**Ribonuclease 3 (Drosha), Rattus norvegicus**

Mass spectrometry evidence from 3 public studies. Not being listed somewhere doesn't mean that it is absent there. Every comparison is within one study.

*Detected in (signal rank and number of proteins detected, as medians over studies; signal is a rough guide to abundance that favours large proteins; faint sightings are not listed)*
R28 cells	rank 2200 of 4200 (1 study)
heart primordium	rank 3500 of 7200 (1 study)
primitive heart tube	rank 4300 of 7100 (1 study)
INS-1E cells	rank 5500 of 10000 (1 study)

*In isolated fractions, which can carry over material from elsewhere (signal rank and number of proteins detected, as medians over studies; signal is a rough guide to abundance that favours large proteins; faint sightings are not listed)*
INS-1E cells, nucleus	rank 2000 of 9300 (1 study)

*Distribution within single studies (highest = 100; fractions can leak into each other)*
fractions of INS-1E cells: nucleus 100, membranes 18, whole 15, cytoplasm 6

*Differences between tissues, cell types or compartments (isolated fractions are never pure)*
cytoplasm vs total lysate — Rattus norvegicus INS-1E cells — 3.6x lower (n=3)
nucleus vs total lysate — Rattus norvegicus INS-1E cells — 6.2x higher (n=3)